== PTGES3 Prostaglandin E synthase 3, Gallus gallus [Q90955] ==

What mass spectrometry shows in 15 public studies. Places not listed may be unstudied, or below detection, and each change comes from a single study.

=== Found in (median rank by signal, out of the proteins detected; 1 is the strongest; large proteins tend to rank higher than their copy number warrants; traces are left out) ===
• midbrain; no. 110 of 5800 (1 study)
• brain; no. 120 of 6300 (1 study)
• chondrogenic micromass culture; no. 250 of 5900 (1 study)
• DT40 cells; no. 550 of 5100 (2 studies, 530 to 580)
• DF-1 cells (Gallus gallus with Infectious bursal disease virus); no. 530 of 2900 (1 study)
• upper beak epithelium; no. 400 of 1500 (1 study)
• egg tooth; no. 390 of 1400 (1 study)
• liver; no. 610 of 3300 (2 studies, 490 to 720)
• DF-1 cells; no. 620 of 2800 (1 study)
• skeletal muscle; no. 380 of 1000 (1 study)
• bursa of Fabricius (Gallus gallus with Reticuloendotheliosis virus); no. 1100 of 5600 (1 study)
• blood plasma; no. 380 of 660 (1 study)
• embryonic fibroblasts; no. 790 of 2300 (1 study)
• breast muscle; no. 640 of 1300 (1 study)

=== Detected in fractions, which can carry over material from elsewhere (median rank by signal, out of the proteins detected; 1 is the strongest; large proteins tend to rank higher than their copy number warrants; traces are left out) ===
• DT40 cells, chromatin; no. 230 of 4200 (1 study)

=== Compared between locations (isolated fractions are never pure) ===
• migrasomes (collagen) vs cell body [Gallus gallus embryo cells]: 1.4-fold lower (n=3)
• migrasomes (trypsin) vs cell body [Gallus gallus embryo cells]: 1.7-fold lower (n=2)

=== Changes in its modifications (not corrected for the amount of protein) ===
• S134 phosphorylation (Q90955): 4 h incubation at 37.8 °C vs diapause [chicken embryos (blastoderm)]: 1.7-fold higher (n=3)
• S137 phosphorylation (Q90955): diapause (cold storage at 16 °C for about a week) vs fresh [chicken embryos (blastoderm)]: 1.3-fold lower (n=3)
• S137 phosphorylation (Q90955): 4 h incubation at 37.8 °C vs diapause [chicken embryos (blastoderm)]: 1.7-fold higher (n=3)